APBB1IP (Amyloid beta A4 precursor protein-binding family B member 1-interacting protein) in Gallus gallus

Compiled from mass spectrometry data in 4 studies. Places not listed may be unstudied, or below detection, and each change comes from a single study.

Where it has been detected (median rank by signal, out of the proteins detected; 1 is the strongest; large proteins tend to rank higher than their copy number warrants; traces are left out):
bursa of Fabricius (Gallus gallus with Reticuloendotheliosis virus) | #800 of 5600 (1 study)
DT40 cells | #2100 of 5100 (2 studies, 2000 to 2200)
liver | #3700 of 5300 (1 study)